# LIF2 – Heterogeneous nuclear ribonucleoprotein Q, Arabidopsis thaliana

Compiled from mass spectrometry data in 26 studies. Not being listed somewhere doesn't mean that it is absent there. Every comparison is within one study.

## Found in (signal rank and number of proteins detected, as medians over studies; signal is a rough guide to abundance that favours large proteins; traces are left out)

  cell suspension culture — rank 1800 of 4800 (1 study)
  mature pollen — rank 1700 of 3700 (1 study)
  cultured cells — rank 1700 of 3500 (3 studies, 1700 to 2100)
  embryo — rank 1200 of 1900 (1 study)
  seed — rank 2800 of 7800 (1 study)
  whole plant — rank 2300 of 4900 (3 studies, 2300 to 2400)
  leaf — rank 2400 of 4300 (1 study)
  seedling — rank 2800 of 5600 (8 studies, middle half 2400 to 3000)
  shoot — rank 3200 of 6100 (2 studies, 3100 to 3200)
  root — rank 3400 of 7100 (4 studies, 2500 to 3500)
  leaf epidermis — rank 2600 of 3700 (1 study)

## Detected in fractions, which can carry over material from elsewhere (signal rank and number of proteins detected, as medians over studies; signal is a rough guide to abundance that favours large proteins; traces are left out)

  cell suspension culture, soluble fraction — rank 860 of 6000 (1 study)

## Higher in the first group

  carbon starvation vs control with carbon — Arabidopsis thaliana Col-0 plants — 1.6× (n=4)

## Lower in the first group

  imbibed (48 h) vs freshly harvested seeds, polysomal fraction — seeds of Arabidopsis thaliana accession Col-0 — 2.7× (n=3)
  nitrogen starvation vs control with nitrogen, in atg5 knockout — Arabidopsis thaliana plants — 1.6× (n=4)

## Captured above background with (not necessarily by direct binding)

  UV crosslinked vs non-crosslinked oligo(dT) capture — oligo(dT) RNA interactome capture pull-downs from leaves of mature Arabidopsis thaliana Col-0 plants — 14× (n=4)